## Proteome of human SSP25 intrahepatic cholangiocarcinoma cells (1 to 243 of 5840)

SSP25 is a cell line derived from human intrahepatic cholangiocarcinoma. The study used it as a comparison line that does not accumulate D-2-hydroxyglutarate, the metabolite produced by mutant isocitrate dehydrogenase. Cells were grown in RPMI with fetal bovine serum, and whole-cell lysates were measured by label-free mass spectrometry.

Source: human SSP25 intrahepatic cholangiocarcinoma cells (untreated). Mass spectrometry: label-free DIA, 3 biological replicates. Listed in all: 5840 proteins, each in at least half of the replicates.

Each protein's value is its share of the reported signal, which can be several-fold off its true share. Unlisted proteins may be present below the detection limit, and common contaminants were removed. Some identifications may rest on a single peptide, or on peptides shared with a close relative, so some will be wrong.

Rank,Gene,Accession,Description,Share (%)
1,GAPDH,P04406,Glyceraldehyde-3-phosphate dehydrogenase,2
2,PKM,P14618,Pyruvate kinase PKM,1.6
3,ACTG1,P63261,"Actin, cytoplasmic 2",1.5
4,ENO1,P06733,Alpha-enolase,1.1
5,H2BC11,P06899,Histone H2B type 1-J,1
6,PRDX1,Q06830,Peroxiredoxin-1,1
7,VIM,P08670,Vimentin,0.96
8,HSPA8,P11142,Heat shock cognate 71 kDa protein,0.88
9,TUBA1A,Q71U36,Tubulin alpha-1A chain,0.67
10,HNRNPC,B4DY08,Heterogeneous nuclear ribonucleoproteins C1/C2,0.6
11,HSP90B1,P14625,Endoplasmin,0.57
12,ACTN1,P12814,Alpha-actinin-1,0.51
13,H1-5,P16401,Histone H1.5,0.49
14,TUBB4B,P68371,Tubulin beta-4B chain,0.47
15,TKT,P29401,Transketolase,0.46
16,PRDX4,Q13162,Peroxiredoxin-4,0.44
17,H4C1,P62805,Histone H4,0.43
18,TMSB10,P63313,Thymosin beta-10,0.43
19,ACTBL2,Q562R1,Beta-actin-like protein 2,0.43
20,ANXA1,P04083,Annexin A1,0.42
21,EIF4A1,P60842,Eukaryotic initiation factor 4A-I,0.4
22,CFL1,P23528,Cofilin-1,0.4
23,HSP90AA1,P07900,Heat shock protein HSP 90-alpha,0.39
24,MIF,P14174,Macrophage migration inhibitory factor,0.37
25,PDIA3,H7BZJ3,Protein disulfide-isomerase A3,0.37
26,PLEC,Q15149,Plectin,0.36
27,PPIA,P62937,Peptidyl-prolyl cis-trans isomerase A,0.36
28,ANXA2,H0YMW4,Annexin,0.35
29,ACTB,A0A2R8YGF8,"Actin, cytoplasmic 1",0.34
30,SCP2,P22307,Sterol carrier protein 2,0.33
31,H1-3,P16402,Histone H1.3,0.32
32,HSP90AB1,P08238,Heat shock protein HSP 90-beta,0.32
33,EEF1A1,P68104,Elongation factor 1-alpha 1,0.32
34,PFN1,P07737,Profilin-1,0.31
35,HSPE1,P61604,"10 kDa heat shock protein, mitochondrial",0.31
36,HSPB1,P04792,Heat shock protein beta-1,0.31
37,CLTC,Q00610,Clathrin heavy chain 1,0.28
38,MDH2,P40926,"Malate dehydrogenase, mitochondrial",0.27
39,RPL11,P62913,Large ribosomal subunit protein uL5,0.27
40,CTSD,P07339,Cathepsin D,0.27
41,PCBP2,F8VZX2,Poly(rC)-binding protein 2,0.26
42,PGK1,P00558,Phosphoglycerate kinase 1,0.26
43,FLNA,P21333,Filamin-A,0.25
44,CCT3,P49368,T-complex protein 1 subunit gamma,0.25
45,RPSA,P08865,Small ribosomal subunit protein uS2,0.25
46,TPM3,A0A087WWU8,Tropomyosin alpha-3 chain,0.25
47,TFRC,P02786,Transferrin receptor protein 1,0.25
48,HNRNPH1,G8JLB6,Heterogeneous nuclear ribonucleoprotein H,0.25
49,HSPD1,P10809,"60 kDa heat shock protein, mitochondrial",0.24
50,H2AC6,Q93077,Histone H2A type 1-C,0.24
51,RPL6,Q02878,Large ribosomal subunit protein eL6,0.24
52,AKR1C1,Q04828,Aldo-keto reductase family 1 member C1,0.24
53,TUBB1,Q9H4B7,Tubulin beta-1 chain,0.24
54,RPL30,P62888,Large ribosomal subunit protein eL30,0.24
55,HSPA1A/HSPA1B,P0DMV8,Heat shock 70 kDa protein 1A,0.23
56,TPM4,P67936,Tropomyosin alpha-4 chain,0.22
57,CLIC1,O00299,Chloride intracellular channel protein 1,0.22
58,HSPA5,P11021,Endoplasmic reticulum chaperone BiP,0.22
59,LMNA,P02545,Prelamin-A/C,0.21
60,VDAC2,P45880,Non-selective voltage-gated ion channel VDAC2,0.2
61,ALDOA,P04075,Fructose-bisphosphate aldolase A,0.2
62,KPNB1,Q14974,Importin subunit beta-1,0.2
63,RPS12,P25398,Small ribosomal subunit protein eS12,0.19
64,RPS7,P62081,Small ribosomal subunit protein eS7,0.19
65,H3-5,Q6NXT2,Histone H3.3C,0.19
66,PABPC1,P11940,Polyadenylate-binding protein 1,0.19
67,MYL12B/MYL12A,O14950,Myosin regulatory light chain 12B,0.18
68,PGAM1,P18669,Phosphoglycerate mutase 1,0.18
69,TMSB4X,P62328,Thymosin beta-4,0.18
70,PCBP1,Q15365,Poly(rC)-binding protein 1,0.18
71,TALDO1,P37837,Transaldolase,0.18
72,RPL4,P36578,Large ribosomal subunit protein uL4,0.18
73,PHB2,Q99623,Prohibitin-2,0.18
74,P4HB,P07237,Protein disulfide-isomerase,0.17
75,H2AC20,Q16777,Histone H2A type 2-C,0.17
76,MYH9,P35579,Myosin-9,0.17
77,TXNRD1,Q16881,"Thioredoxin reductase 1, cytoplasmic",0.17
78,EEF2,P13639,Elongation factor 2,0.17
79,HNRNPM,P52272,Heterogeneous nuclear ribonucleoprotein M,0.17
80,PDIA6,Q15084,Protein disulfide-isomerase A6,0.17
81,RPS18,P62269,Small ribosomal subunit protein uS13,0.17
82,CCT8,P50990,T-complex protein 1 subunit theta,0.17
83,RPN1,P04843,Dolichyl-diphosphooligosaccharide--protein glycosyltransferase subunit 1,0.17
84,HNRNPU,Q00839,Heterogeneous nuclear ribonucleoprotein U,0.16
85,MDH1,P40925,"Malate dehydrogenase, cytoplasmic",0.16
86,RPL27A,P46776,Large ribosomal subunit protein uL15,0.16
87,FLNC,Q14315,Filamin-C,0.16
88,RPS16,P62249,Small ribosomal subunit protein uS9,0.16
89,WEE2,P0C1S8,Wee1-like protein kinase 2,0.16
90,SERPINH1,P50454,Serpin H1,0.16
91,HSPH1,Q92598,Heat shock protein 105 kDa,0.16
92,ACTA1,P68133,"Actin, alpha skeletal muscle",0.15
93,RPL7A,P62424,Large ribosomal subunit protein eL8,0.15
94,TXN,P10599,Thioredoxin,0.15
95,FLNB,O75369,Filamin-B,0.15
96,WDR1,O75083,WD repeat-containing protein 1,0.15
97,EEF1A1P5,Q5VTE0,Putative elongation factor 1-alpha-like 3,0.15
98,VDAC1,P21796,Non-selective voltage-gated ion channel VDAC1,0.15
99,PAICS,P22234,Bifunctional phosphoribosylaminoimidazole carboxylase/phosphoribosylaminoimidazole succinocarboxamide synthetase,0.15
100,TUBB4A,P04350,Tubulin beta-4A chain,0.15
101,RPS23,P62266,Small ribosomal subunit protein uS12,0.15
102,RPS9,P46781,Small ribosomal subunit protein uS4,0.15
103,ERP29,P30040,Endoplasmic reticulum resident protein 29,0.15
104,ANXA5,P08758,Annexin A5,0.14
105,PPIB,P23284,Peptidyl-prolyl cis-trans isomerase B,0.14
106,ARHGDIA,P52565,Rho GDP-dissociation inhibitor 1,0.14
107,POTEE,Q6S8J3,POTE ankyrin domain family member E,0.14
108,HSPA9,P38646,"Stress-70 protein, mitochondrial",0.14
109,PGD,P52209,"6-phosphogluconate dehydrogenase, decarboxylating",0.14
110,TXNDC5,Q8NBS9,Thioredoxin domain-containing protein 5,0.14
111,CAP1,Q01518,Adenylyl cyclase-associated protein 1,0.14
112,RPL28,P46779,Large ribosomal subunit protein eL28,0.14
113,KRT7,P08729,"Keratin, type II cytoskeletal 7",0.13
114,DDOST,P39656,Dolichyl-diphosphooligosaccharide--protein glycosyltransferase 48 kDa subunit,0.13
115,UBA1,P22314,Ubiquitin-like modifier-activating enzyme 1,0.13
116,RPL13,P26373,Large ribosomal subunit protein eL13,0.13
117,CCT2,P78371,T-complex protein 1 subunit beta,0.13
118,H3C15,Q71DI3,Histone H3.2,0.13
119,GSTP1,P09211,Glutathione S-transferase P,0.13
120,VCP,P55072,Transitional endoplasmic reticulum ATPase,0.13
121,ATP5F1B,P06576,"ATP synthase F(1) complex subunit beta, mitochondrial",0.13
122,TTC22,Q5TAA0,Tetratricopeptide repeat protein 22,0.13
123,HNRNPK,P61978,Heterogeneous nuclear ribonucleoprotein K,0.13
124,KRT18,P05783,"Keratin, type I cytoskeletal 18",0.12
125,PRDX6,P30041,Peroxiredoxin-6,0.12
126,RPLP0,P05388,Large ribosomal subunit protein uL10,0.12
127,RPS19,P39019,Small ribosomal subunit protein eS19,0.12
128,SLC25A5,P05141,ADP/ATP translocase 2,0.12
129,RPS5,P46782,Small ribosomal subunit protein uS7,0.12
130,FAU,P62861,Ubiquitin-like FUBI-ribosomal protein eS30 fusion protein,0.12
131,RPL23,P62829,Large ribosomal subunit protein uL14,0.12
132,EEF1A2,Q05639,Elongation factor 1-alpha 2,0.12
133,PSMA2,P25787,Proteasome subunit alpha type-2,0.12
134,G6PD,P11413,Glucose-6-phosphate 1-dehydrogenase,0.12
135,HDLBP,A0A024R4E5,"High density lipoprotein binding protein (Vigilin), isoform CRA_a",0.12
136,EEF1D,P29692,Elongation factor 1-delta,0.12
137,YWHAZ,P63104,14-3-3 protein zeta/delta,0.12
138,RPL12,P30050,Large ribosomal subunit protein uL11,0.12
139,RPS3,P23396,Small ribosomal subunit protein uS3,0.12
140,AKR1B1,P15121,Aldo-keto reductase family 1 member B1,0.12
141,SYNCRIP,O60506,Heterogeneous nuclear ribonucleoprotein Q,0.12
142,F11R,Q9Y624,Junctional adhesion molecule A,0.12
143,CORO1C,Q9ULV4,Coronin-1C,0.11
144,GANAB,Q14697,Neutral alpha-glucosidase AB,0.11
145,ZYX,Q15942,Zyxin,0.11
146,PPIAL4C,A0A0B4J2A2,Peptidyl-prolyl cis-trans isomerase A-like 4C,0.11
147,SND1,Q7KZF4,Staphylococcal nuclease domain-containing protein 1,0.11
148,TAGLN2,P37802,Transgelin-2,0.11
149,MUS81,Q96NY9,Structure-specific endonuclease subunit MUS81,0.11
150,COPZ1,P61923,Coatomer subunit zeta-1,0.1
151,TRIM28,Q13263,Transcription intermediary factor 1-beta,0.1
152,HNRNPA2B1,P22626,Heterogeneous nuclear ribonucleoproteins A2/B1,0.1
153,PARP1,P09874,Poly [ADP-ribose] polymerase 1,0.1
154,PDLIM1,O00151,PDZ and LIM domain protein 1,0.1
155,EEF1G,P26641,Elongation factor 1-gamma,0.1
156,TPI1,P60174,Triosephosphate isomerase,0.1
157,RPL21,P46778,Large ribosomal subunit protein eL21,0.1
158,LDHA,P00338,L-lactate dehydrogenase A chain,0.099
159,PHB1,P35232,Prohibitin 1,0.099
160,MACROH2A1,O75367,Core histone macro-H2A.1,0.098
161,RPLP2,P05387,Large ribosomal subunit protein P2,0.097
162,GSR,P00390,"Glutathione reductase, mitochondrial",0.097
163,PRDX5,P30044,"Peroxiredoxin-5, mitochondrial",0.097
164,MYDGF,Q969H8,Myeloid-derived growth factor,0.097
165,EEF1B2,P24534,Elongation factor 1-beta,0.096
166,GPI,P06744,Glucose-6-phosphate isomerase,0.096
167,SRSF3,P84103,Serine/arginine-rich splicing factor 3,0.096
168,ATP5F1A,P25705,"ATP synthase F(1) complex subunit alpha, mitochondrial",0.094
169,PGRMC1,O00264,Membrane-associated progesterone receptor component 1,0.093
170,CAPZA1,P52907,F-actin-capping protein subunit alpha-1,0.092
171,HNRNPF,P52597,Heterogeneous nuclear ribonucleoprotein F,0.092
172,NONO,Q15233,Non-POU domain-containing octamer-binding protein,0.091
173,RPL5,P46777,Large ribosomal subunit protein uL18,0.09
174,TUBB6,Q9BUF5,Tubulin beta-6 chain,0.09
175,PSMD11,O00231,26S proteasome non-ATPase regulatory subunit 11,0.089
176,MYL6,P60660,Myosin light polypeptide 6,0.089
177,HNRNPD,Q14103,Heterogeneous nuclear ribonucleoprotein D0,0.086
178,NPM3,O75607,Nucleoplasmin-3,0.085
179,ITGB1,P05556,Integrin beta-1,0.085
180,PRDX3,P30048,"Thioredoxin-dependent peroxide reductase, mitochondrial",0.084
181,HSP90AB3P,Q58FF7,Putative heat shock protein HSP 90-beta-3,0.084
182,RPL24,P83731,Large ribosomal subunit protein eL24,0.084
183,FASN,P49327,Fatty acid synthase,0.084
184,RPL3,P39023,Large ribosomal subunit protein uL3,0.083
185,HNRNPR,O43390,Heterogeneous nuclear ribonucleoprotein R,0.083
186,NCL,P19338,Nucleolin,0.082
187,CD44,P16070,CD44 antigen,0.081
188,DDX21,Q9NR30,Nucleolar RNA helicase 2,0.081
189,PCNA,P12004,Proliferating cell nuclear antigen,0.081
190,RPS8,P62241,Small ribosomal subunit protein eS8,0.081
191,H2AZ1/H2AZ2,P0C0S5,Histone H2A.Z,0.08
192,S100A11,P31949,Protein S100-A11,0.08
193,RPS25,P62851,Small ribosomal subunit protein eS25,0.08
194,HNRNPDL,O14979,Heterogeneous nuclear ribonucleoprotein D-like,0.079
195,COPA,P53621,Coatomer subunit alpha,0.078
196,SRM,P19623,Spermidine synthase,0.078
197,KHSRP,Q92945,Far upstream element-binding protein 2,0.078
198,PLS3,P13797,Plastin-3,0.078
199,SF3B3,Q15393,Splicing factor 3B subunit 3,0.078
200,TLN1,Q9Y490,Talin-1,0.078
201,MAT2A,P31153,S-adenosylmethionine synthase isoform type-2,0.078
202,IARS1,P41252,"Isoleucine--tRNA ligase, cytoplasmic",0.076
203,VCL,P18206,Vinculin,0.076
204,SNRPD3,P62318,Small nuclear ribonucleoprotein Sm D3,0.075
205,KRT8,P05787,"Keratin, type II cytoskeletal 8",0.075
206,LRRC59,Q96AG4,Leucine-rich repeat-containing protein 59,0.075
207,SQSTM1,Q13501,Sequestosome-1,0.075
208,NPM1,P06748,Nucleophosmin,0.075
209,HLA-C,P10321,"HLA class I histocompatibility antigen, C alpha chain",0.075
210,AHNAK2,Q8IVF2,Protein AHNAK2,0.074
211,RAB10,P61026,Ras-related protein Rab-10,0.074
212,TUBA1C,Q9BQE3,Tubulin alpha-1C chain,0.074
213,PRPS1,P60891,Ribose-phosphate pyrophosphokinase 1,0.074
214,RPS10,P46783,Small ribosomal subunit protein eS10,0.074
215,RPS2,P15880,Small ribosomal subunit protein uS5,0.074
216,NCEH1,Q6PIU2,Neutral cholesterol ester hydrolase 1,0.073
217,HNRNPA1,P09651,Heterogeneous nuclear ribonucleoprotein A1,0.072
218,RPS21,P63220,Small ribosomal subunit protein eS21,0.072
219,H3C1,P68431,Histone H3.1,0.072
220,GNS,P15586,N-acetylglucosamine-6-sulfatase,0.072
221,RACK1,P63244,Small ribosomal subunit protein RACK1,0.072
222,PUF60,A0A0J9YVP6,60 kDa poly(U)-binding-splicing factor,0.071
223,RUVBL2,Q9Y230,RuvB-like 2,0.071
224,RPS4X,P62701,"Small ribosomal subunit protein eS4, X isoform",0.071
225,PTMA,P06454,Prothymosin alpha,0.07
226,ATP6V1A,P38606,V-type proton ATPase catalytic subunit A,0.069
227,DPYSL4,O14531,Dihydropyrimidinase-related protein 4,0.069
228,PFKP,Q01813,"ATP-dependent 6-phosphofructokinase, platelet type",0.068
229,RDX,P35241,Radixin,0.068
230,AKR1C3,P42330,Aldo-keto reductase family 1 member C3,0.068
231,TUBB,P07437,Tubulin beta chain,0.068
232,FUBP1,Q96AE4,Far upstream element-binding protein 1,0.068
233,MYOF,Q9NZM1,Myoferlin,0.068
234,LASP1,Q14847,LIM and SH3 domain protein 1,0.067
235,XRCC5,P13010,X-ray repair cross-complementing protein 5,0.067
236,RPS11,P62280,Small ribosomal subunit protein uS17,0.067
237,CS,O75390,"Citrate synthase, mitochondrial",0.067
238,LDHAL6B,Q9BYZ2,L-lactate dehydrogenase A-like 6B,0.067
239,DDX3X,A0A0D9SF53,RNA helicase,0.066
240,SNRPE,P62304,Small nuclear ribonucleoprotein E,0.066
241,CBR1,P16152,Carbonyl reductase [NADPH] 1,0.066
242,NME1-NME2,Q32Q12,Nucleoside diphosphate kinase,0.066
243,SFPQ,P23246,"Splicing factor, proline- and glutamine-rich",0.065

The glycolytic enzymes GAPDH, pyruvate kinase PKM and alpha-enolase are among the most abundant proteins, with vimentin close behind. Beta-actin-like protein 2 probably reflects peptides shared with the cytoplasmic actins.